Tbrg4 (FAST kinase domain-containing protein 4) in Mesocricetus auratus

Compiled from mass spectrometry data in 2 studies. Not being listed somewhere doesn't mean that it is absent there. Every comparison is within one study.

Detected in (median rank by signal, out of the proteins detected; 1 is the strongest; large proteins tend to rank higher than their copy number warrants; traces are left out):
• BHK-21 cells	rank 930 of 7000 (1 study)
• inferior colliculus	rank 1800 of 5000 (1 study)

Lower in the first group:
• hamster BHK-21 fibroblast cells | 4 °C cold exposure vs 37 °C | 1.3x (n=4)